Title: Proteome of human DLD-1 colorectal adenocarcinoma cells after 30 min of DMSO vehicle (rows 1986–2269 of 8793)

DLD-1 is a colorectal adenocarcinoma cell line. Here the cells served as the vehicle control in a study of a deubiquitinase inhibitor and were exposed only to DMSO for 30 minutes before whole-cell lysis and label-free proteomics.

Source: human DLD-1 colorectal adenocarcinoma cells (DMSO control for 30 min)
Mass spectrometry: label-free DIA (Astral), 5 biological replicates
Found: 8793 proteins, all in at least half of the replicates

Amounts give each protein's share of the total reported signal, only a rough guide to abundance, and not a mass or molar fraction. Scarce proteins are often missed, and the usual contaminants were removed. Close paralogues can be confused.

Rank	Gene	Protein	Share (ppm)
1986	MRPL43	Large ribosomal subunit protein mL43	60
1987	POLE3	DNA polymerase epsilon subunit 3	60
1988	COA3	Cytochrome c oxidase assembly factor 3 homolog, mitochondrial	60
1989	PRPF38B	Pre-mRNA-splicing factor 38B	59
1990	AGFG1	Arf-GAP domain and FG repeat-containing protein 1	59
1991	TM9SF4	Transmembrane 9 superfamily member 4	59
1992	SMARCE1	SWI/SNF-related matrix-associated actin-dependent regulator of chromatin subfamily E member 1	59
1993	POFUT1	GDP-fucose protein O-fucosyltransferase 1	59
1994	BCKDHA	2-oxoisovalerate dehydrogenase subunit alpha, mitochondrial	59
1995	SOAT1	Sterol O-acyltransferase 1	59
1996	BOP1	Ribosome biogenesis protein BOP1	59
1997	NUP43	Nucleoporin Nup43	59
1998	ATP5IF1	ATPase inhibitor, mitochondrial	59
1999	ACADM	Medium-chain specific acyl-CoA dehydrogenase, mitochondrial	59
2000	FLII	Protein flightless-1 homolog	59
2001	WDR5	WD repeat-containing protein 5	59
2002	VIL1	Villin-1	59
2003	PEX14	Peroxisomal membrane protein PEX14	59
2004	MRPS7	Small ribosomal subunit protein uS7m	59
2005	ACAA2	3-ketoacyl-CoA thiolase, mitochondrial	59
2006	F11R	Junctional adhesion molecule A	59
2007	USP39	Ubiquitin carboxyl-terminal hydrolase 39	59
2008	SH3GLB1	Endophilin-B1	59
2009	ALDH3A1	Aldehyde dehydrogenase, dimeric NADP-preferring	59
2010	PTPN6	Tyrosine-protein phosphatase non-receptor type 6	59
2011	MRPL1	Large ribosomal subunit protein uL1m	59
2012	MTX1	Metaxin-1	59
2013	BAZ1A	Bromodomain adjacent to zinc finger domain protein 1A	58
2014	CTCF	Transcriptional repressor CTCF	58
2015	RFC2	Replication factor C subunit 2	58
2016	CERS2	Ceramide synthase 2	58
2017	CHTOP	Chromatin target of PRMT1 protein	58
2018	SH3BGRL	Adapter SH3BGRL	58
2019	NUBP2	Cytosolic Fe-S cluster assembly factor NUBP2	58
2020	COPG2	Coatomer subunit gamma-2	58
2021	POLDIP2	Polymerase delta-interacting protein 2	58
2022	DIS3	Exosome complex exonuclease RRP44	58
2023	SLC27A2	Long-chain fatty acid transport protein 2	58
2024	LIG1	DNA ligase 1	58
2025	NOL11	Nucleolar protein 11	58
2026	PREP	Prolyl endopeptidase	58
2027	TBC1D15	TBC1 domain family member 15	58
2028	EMC7	Endoplasmic reticulum membrane protein complex subunit 7	58
2029	RIDA	2-iminobutanoate/2-iminopropanoate deaminase	58
2030	MYO1D	Unconventional myosin-Id	58
2031	CBX1	Chromobox protein homolog 1	58
2032	NDUFA2	NADH dehydrogenase [ubiquinone] 1 alpha subcomplex subunit 2	58
2033	HBS1L	HBS1-like protein	58
2034	KDM1A	Lysine-specific histone demethylase 1A	58
2035	CTNNBL1	Beta-catenin-like protein 1	58
2036	SEPTIN8	Septin-8	57
2037	USP10	Ubiquitin carboxyl-terminal hydrolase 10	57
2038	UBE2A	Ubiquitin-conjugating enzyme E2 A	57
2039	EDC4	Enhancer of mRNA-decapping protein 4	57
2040	EMC4	ER membrane protein complex subunit 4	57
2041	PPIC	Peptidyl-prolyl cis-trans isomerase C	57
2042	GNG12	Guanine nucleotide-binding protein G(I)/G(S)/G(O) subunit gamma-12	57
2043	NDUFV2	NADH dehydrogenase [ubiquinone] flavoprotein 2, mitochondrial	57
2044	COA6	Cytochrome c oxidase assembly factor 6 homolog	57
2045	KDSR	3-ketodihydrosphingosine reductase	57
2046	IMP4	U3 small nucleolar ribonucleoprotein protein IMP4	57
2047	PTRH2	Peptidyl-tRNA hydrolase 2, mitochondrial	57
2048	MTHFD1L	Monofunctional C1-tetrahydrofolate synthase, mitochondrial	57
2049	STX6	Syntaxin-6	57
2050	MCRIP1	Mapk-regulated corepressor-interacting protein 1	57
2051	ACY1	Aminoacylase-1	57
2052	OXSR1	Serine/threonine-protein kinase OSR1	57
2053	CAB39L	Calcium-binding protein 39-like	57
2054	HSPBP1	Hsp70-binding protein 1	57
2055	MRPS6	Small ribosomal subunit protein bS6m	57
2056	DAP3	Small ribosomal subunit protein mS29	57
2057	EIF2B2	Translation initiation factor eIF2B subunit beta	57
2058	OXA1L	Mitochondrial inner membrane protein OXA1L	56
2059	AP3S1	AP-3 complex subunit sigma-1	56
2060	EMC2	ER membrane protein complex subunit 2	56
2061	FTSJ3	pre-rRNA 2'-O-ribose RNA methyltransferase FTSJ3	56
2062	NDRG3	Protein NDRG3	56
2063	CCDC6	Coiled-coil domain-containing protein 6	56
2064	ZNRD2	Protein ZNRD2	56
2065	FLOT1	Flotillin-1	56
2066	LAS1L	Ribosomal biogenesis protein LAS1L	56
2067	PYM1	Partner of Y14 and mago	56
2068	POGLUT3	Protein O-glucosyltransferase 3	56
2069	MRPL13	Large ribosomal subunit protein uL13m	56
2070	RDH11	Retinol dehydrogenase 11	56
2071	RPAP3	RNA polymerase II-associated protein 3	56
2072	CEP97	Centrosomal protein of 97 kDa	56
2073	GTF2A1	Transcription initiation factor IIA subunit 1	56
2074	UBL5	Ubiquitin-like protein 5	56
2075	ADD1	Alpha-adducin	56
2076	CKS2	Cyclin-dependent kinases regulatory subunit 2	56
2077	KCMF1	E3 ubiquitin-protein ligase KCMF1	56
2078	PPP1R2	Protein phosphatase inhibitor 2	56
2079	TTC9C	Tetratricopeptide repeat protein 9C	56
2080	AQR	RNA helicase aquarius	56
2081	EIF2B5	Translation initiation factor eIF2B subunit epsilon	56
2082	DCUN1D1	DCN1-like protein 1	56
2083	XPO7	Exportin-7	56
2084	ATL3	Atlastin-3	56
2085	SMAP1	Stromal membrane-associated protein 1	56
2086	CSTF2T	Cleavage stimulation factor subunit 2 tau variant	56
2087	NDUFA9	NADH dehydrogenase [ubiquinone] 1 alpha subcomplex subunit 9, mitochondrial	56
2088	THOC5	THO complex subunit 5	56
2089	CHP1	Calcineurin B homologous protein 1	56
2090	SH3GL1	Endophilin-A2	56
2091	CAPN7	Calpain-7	55
2092	PXN	Paxillin	55
2093	PTP4A2	Protein tyrosine phosphatase type IVA 2	55
2094	FECH	Ferrochelatase, mitochondrial	55
2095	SCRIB	Protein scribble homolog	55
2096	SLC25A13	Electrogenic aspartate/glutamate antiporter SLC25A13, mitochondrial	55
2097	ITM2B	Integral membrane protein 2B	55
2098	FAF1	FAS-associated factor 1	55
2099	GPX8	Probable glutathione peroxidase 8	55
2100	MAST4	Microtubule-associated serine/threonine-protein kinase 4	55
2101	EXOSC4	Exosome complex component RRP41	55
2102	IK	Protein Red	55
2103	AATF	Protein AATF	55
2104	C8orf33	UPF0488 protein C8orf33	55
2105	ZPR1	Zinc finger protein ZPR1	55
2106	CXADR	Coxsackievirus and adenovirus receptor	55
2107	IGBP1	Immunoglobulin-binding protein 1	55
2108	EXOSC10	Exosome complex component 10	55
2109	MIEN1	Migration and invasion enhancer 1	55
2110	NLN	Neurolysin, mitochondrial	55
2111	OGFR	Opioid growth factor receptor	55
2112	ACTR1B	Beta-centractin	55
2113	NUDT9	ADP-ribose pyrophosphatase, mitochondrial	55
2114	FNBP4	Formin-binding protein 4	55
2115	MRPL46	Large ribosomal subunit protein mL46	55
2116	ILVBL	2-hydroxyacyl-CoA lyase 2	55
2117	NCAPH	Condensin complex subunit 2	55
2118	PLOD1	Procollagen-lysine,2-oxoglutarate 5-dioxygenase 1	55
2119	GYS1	Glycogen [starch] synthase, muscle	54
2120	NDUFAF2	NADH dehydrogenase [ubiquinone] 1 alpha subcomplex assembly factor 2	54
2121	FANCI	Fanconi anemia group I protein	54
2122	LRRC40	Leucine-rich repeat-containing protein 40	54
2123	PPAN	Suppressor of SWI4 1 homolog	54
2124	HCCS	Holocytochrome c-type synthase	54
2125	TRMT6	tRNA (adenine(58)-N(1))-methyltransferase non-catalytic subunit TRM6	54
2126	CUX1	Homeobox protein cut-like 1	54
2127	NENF	Neudesin	54
2128	TPD52L1	Tumor protein D53	54
2129	CTR9	RNA polymerase-associated protein CTR9 homolog	54
2130	STK25	Serine/threonine-protein kinase 25	54
2131	SWAP70	Switch-associated protein 70	54
2132	PELP1	Proline-, glutamic acid- and leucine-rich protein 1	54
2133	VPS4A	Vacuolar protein sorting-associated protein 4A	54
2134	RNF126	E3 ubiquitin-protein ligase RNF126	54
2135	DUSP12	Dual specificity protein phosphatase 12	54
2136	CFL2	Cofilin-2	54
2137	SLC35F6	Solute carrier family 35 member F6	54
2138	UFD1	Ubiquitin recognition factor in ER-associated degradation protein 1	54
2139	DNMT1	DNA (cytosine-5)-methyltransferase 1	54
2140	PLXNB2	Plexin-B2	54
2141	JSRP1	Junctional sarcoplasmic reticulum protein 1	54
2142	PRRC2C	Protein PRRC2C	54
2143	DHX30	ATP-dependent RNA helicase DHX30	54
2144	SAMM50	Sorting and assembly machinery component 50 homolog	53
2145	CENPV	Centromere protein V	53
2146	MIA3	Transport and Golgi organization protein 1 homolog	53
2147	STXBP2	Syntaxin-binding protein 2	53
2148	FDXR	NADPH:adrenodoxin oxidoreductase, mitochondrial	53
2149	DDX24	ATP-dependent RNA helicase DDX24	53
2150	RPRD1A	Regulation of nuclear pre-mRNA domain-containing protein 1A	53
2151	MTOR	Serine/threonine-protein kinase mTOR	53
2152	RABIF	Guanine nucleotide exchange factor MSS4	53
2153	GRN	Progranulin	53
2154	CNOT9	CCR4-NOT transcription complex subunit 9	53
2155	SREK1	Splicing regulatory glutamine/lysine-rich protein 1	53
2156	SNX6	Sorting nexin-6	53
2157	NSA2	Ribosome biogenesis protein NSA2 homolog	53
2158	PURA	Transcriptional activator protein Pur-alpha	53
2159	UBE2C	Ubiquitin-conjugating enzyme E2 C	53
2160	GYG1	Glycogenin-1	53
2161	POLA2	DNA polymerase alpha subunit B	53
2162	EXOSC2	Exosome complex component RRP4	52
2163	DARS2	Aspartate--tRNA ligase, mitochondrial	52
2164	RWDD1	RWD domain-containing protein 1	52
2165	PPP1R10	Serine/threonine-protein phosphatase 1 regulatory subunit 10	52
2166	ATP6V1C1	V-type proton ATPase subunit C 1	52
2167	DGCR8	Microprocessor complex subunit DGCR8	52
2168	MCCC2	Methylcrotonoyl-CoA carboxylase beta chain, mitochondrial	52
2169	ITGA2	Integrin alpha-2	52
2170	PTCD3	Small ribosomal subunit protein mS39	52
2171	SNX1	Sorting nexin-1	52
2172	HEXA	Beta-hexosaminidase subunit alpha	52
2173	BCL2L13	Bcl-2-like protein 13	52
2174	QNG1	Queuosine 5'-phosphate N-glycosylase/hydrolase	52
2175	CSTF3	Cleavage stimulation factor subunit 3	52
2176	GTF3C1	General transcription factor 3C polypeptide 1	52
2177	RAB5A	Ras-related protein Rab-5A	52
2178	CIAO1	Probable cytosolic iron-sulfur protein assembly protein CIAO1	52
2179	ARID1A	AT-rich interactive domain-containing protein 1A	52
2180	C4A	Complement C4-A	52
2181	UBLCP1	Ubiquitin-like domain-containing CTD phosphatase 1	52
2182	PCYT2	Ethanolamine-phosphate cytidylyltransferase	52
2183	MOCOS	Molybdenum cofactor sulfurase	52
2184	PHAX	Phosphorylated adapter RNA export protein	52
2185	EXOSC7	Exosome complex component RRP42	52
2186	NCAPG	Condensin complex subunit 3	52
2187	DCAF13	DDB1- and CUL4-associated factor 13	52
2188	ZC3HAV1	Zinc finger CCCH-type antiviral protein 1	52
2189	TATDN1	Deoxyribonuclease TATDN1	52
2190	TXNDC9	Thioredoxin domain-containing protein 9	52
2191	NRBP1	Nuclear receptor-binding protein	52
2192	EIF2B3	Translation initiation factor eIF2B subunit gamma	52
2193	LDLR	Low-density lipoprotein receptor	51
2194	CSNK1A1	Casein kinase I isoform alpha	51
2195	MCU	Calcium uniporter protein, mitochondrial	51
2196	NIPSNAP2	Protein NipSnap homolog 2	51
2197	MRPS31	Small ribosomal subunit protein mS31	51
2198	CISD1	CDGSH iron-sulfur domain-containing protein 1	51
2199	CSTF2	Cleavage stimulation factor subunit 2	51
2200	MRPS27	Small ribosomal subunit protein mS27	51
2201	PWP2	Periodic tryptophan protein 2 homolog	51
2202	UTP15	U3 small nucleolar RNA-associated protein 15 homolog	51
2203	LUC7L	Putative RNA-binding protein Luc7-like 1	51
2204	ARFGAP2	ADP-ribosylation factor GTPase-activating protein 2	51
2205	CKAP5	Cytoskeleton-associated protein 5	51
2206	HMGN1	Non-histone chromosomal protein HMG-14	51
2207	MRPL23	Large ribosomal subunit protein uL23m	51
2208	HELLS	Lymphoid-specific helicase	51
2209	GNG10	Guanine nucleotide-binding protein G(I)/G(S)/G(O) subunit gamma-10	51
2210	OCIAD2	OCIA domain-containing protein 2	51
2211	STK24	Serine/threonine-protein kinase 24	51
2212	PNO1	RNA-binding protein PNO1	51
2213	IRF3	Interferon regulatory factor 3	51
2214	GPD1L	Glycerol-3-phosphate dehydrogenase 1-like protein	51
2215	TRIAP1	TP53-regulated inhibitor of apoptosis 1	51
2216	STAP2	Signal-transducing adaptor protein 2	51
2217	TBC1D9B	TBC1 domain family member 9B	50
2218	UFC1	Ubiquitin-fold modifier-conjugating enzyme 1	50
2219	HSD17B11	Estradiol 17-beta-dehydrogenase 11	50
2220	MPI	Mannose-6-phosphate isomerase	50
2221	AP1M2	AP-1 complex subunit mu-2	50
2222	FBXO2	F-box only protein 2	50
2223	PLOD3	Multifunctional procollagen lysine hydroxylase and glycosyltransferase LH3	50
2224	CCNDBP1	Cyclin-D1-binding protein 1	50
2225	IL18	Interleukin-18	50
2226	ITGB4	Integrin beta-4	50
2227	CNOT1	CCR4-NOT transcription complex subunit 1	50
2228	DCPS	m7GpppX diphosphatase	50
2229	ECE1	Endothelin-converting enzyme 1	50
2230	FBXO3	F-box only protein 3	50
2231	AP3M1	AP-3 complex subunit mu-1	50
2232	FRG1	Protein FRG1	50
2233	IDH3G	Isocitrate dehydrogenase [NAD] subunit gamma, mitochondrial	50
2234	PC	Pyruvate carboxylase, mitochondrial	50
2235	FHL2	Four and a half LIM domains protein 2	50
2236	MAK16	Protein MAK16 homolog	50
2237	ROCK2	Rho-associated protein kinase 2	50
2238	MAP2K4	Dual specificity mitogen-activated protein kinase kinase 4	50
2239	GTF2F1	General transcription factor IIF subunit 1	50
2240	DCUN1D5	DCN1-like protein 5	50
2241	RIMOC1	RAB7A-interacting MON1-CCZ1 complex subunit 1	50
2242	LARP4	La-related protein 4	50
2243	RBM10	RNA-binding protein 10	50
2244	CLPTM1L	Lipid scramblase CLPTM1L	50
2245	ARHGEF1	Rho guanine nucleotide exchange factor 1	50
2246	TNS3	Tensin-3	50
2247	NUDT19	Acyl-coenzyme A diphosphatase NUDT19	50
2248	DDX52	Probable ATP-dependent RNA helicase DDX52	50
2249	CDCP1	CUB domain-containing protein 1	50
2250	YARS2	Tyrosine--tRNA ligase, mitochondrial	50
2251	DYNLT3	Dynein light chain Tctex-type 3	49
2252	SMCHD1	Structural maintenance of chromosomes flexible hinge domain-containing protein 1	49
2253	CDC42BPB	Serine/threonine-protein kinase MRCK beta	49
2254	NUP35	Nucleoporin NUP35	49
2255	MRPL57	Large ribosomal subunit protein mL63	49
2256	RAB13	Ras-related protein Rab-13	49
2257	CUL5	Cullin-5	49
2258	CUL3	Cullin-3	49
2259	ZNF326	DBIRD complex subunit ZNF326	49
2260	MAP1LC3A	Microtubule-associated protein 1 light chain 3 alpha	49
2261	PPM1B	Protein phosphatase 1B	49
2262	MORF4L1	Mortality factor 4-like protein 1	49
2263	MBOAT7	Membrane-bound acylglycerophosphatidylinositol O-acyltransferase MBOAT7	49
2264	PPIG	Peptidyl-prolyl cis-trans isomerase G	49
2265	RPS29	Small ribosomal subunit protein uS14	49
2266	BACC1	BPTF-associated chromatin complex component 1	49
2267	IRGQ	Immunity-related GTPase family Q protein	49
2268	ACBD5	Acyl-CoA-binding domain-containing protein 5	49
2269	CD47	Leukocyte surface antigen CD47	49